Small molecules identified in Plumbago aphylla leaves by untargeted LC-MS/MS

Leaves of Plumbago aphylla, a species of the leadwort family, were extracted and analysed by reverse-phase LC-MS/MS in positive ion mode. Compounds were named by matching fragment spectra to reference libraries, so only a few well-matched molecules are listed.

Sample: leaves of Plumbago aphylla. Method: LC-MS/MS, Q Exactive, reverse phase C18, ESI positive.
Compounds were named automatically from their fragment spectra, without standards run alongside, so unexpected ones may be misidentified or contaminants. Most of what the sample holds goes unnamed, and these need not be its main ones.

• 6-[3-[(3,4-Dimethoxyphenyl)methyl]-4-methoxy-2-(methoxymethyl)butyl]-4-methoxy-1,3-benzodioxole
• Dihydroactinidiolide
• Feruloyltyramine
• Loliolide
• Santin

Feruloyltyramine is a hydroxycinnamic acid amide that many plants deposit in their cell walls, especially after wounding. Santin, a methoxylated flavonol, and a methoxylated lignan point to phenylpropanoid metabolism in this species.